Title: FKBP12 Peptidylprolyl isomerase, Gallus gallus [Q90ZG0]

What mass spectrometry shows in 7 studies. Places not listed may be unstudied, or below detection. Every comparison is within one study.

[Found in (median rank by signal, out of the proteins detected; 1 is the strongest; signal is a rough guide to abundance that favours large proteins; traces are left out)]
• DT40 cells — rank 200 of 6100 (1 study)
• skeletal muscle — rank 83 of 1000 (1 study)
• chondrogenic micromass culture — rank 210 of 5900 (1 study)
• breast muscle — rank 230 of 1300 (1 study)
• liver — rank 230 of 1200 (1 study)
• midbrain — rank 520 of 5800 (1 study)
• bursa of Fabricius (Gallus gallus with Reticuloendotheliosis virus) — rank 1400 of 5600 (1 study)

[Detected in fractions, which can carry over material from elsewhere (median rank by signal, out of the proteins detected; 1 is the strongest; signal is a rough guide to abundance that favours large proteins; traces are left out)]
• pectoralis major muscle, sarcoplasmic reticulum — rank 390 of 1700 (1 study)

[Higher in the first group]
• chondrogenic micromass cultures from chicken embryonic limb bud chondroprogenitor cells; day 15 vs day 1 of chondrogenic culture: 2.6× (n=3)
• chondrogenic micromass cultures from chicken embryonic limb bud chondroprogenitor cells; day 6 vs day 1 of chondrogenic culture: 2.5× (n=3)